## Cnnm1 (Metal transporter) in Rattus norvegicus

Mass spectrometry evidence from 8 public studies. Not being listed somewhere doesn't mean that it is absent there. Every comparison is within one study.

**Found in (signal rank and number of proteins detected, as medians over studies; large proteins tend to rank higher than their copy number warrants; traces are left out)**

- cerebellum molecular layer	no. 2200 of 5100 (1 study)
- spinal cord	no. 2800 of 6700 (2 studies, 1700 to 3900)
- hippocampus	no. 3200 of 8000 (3 studies, 3100 to 4400)
- frontal cortex	no. 3000 of 6700 (1 study)
- medial prefrontal cortex	no. 2700 of 4500 (1 study)
- cerebellar white matter	no. 3200 of 4900 (1 study)
- neurointermediate lobe of pituitary	no. 5400 of 7800 (1 study)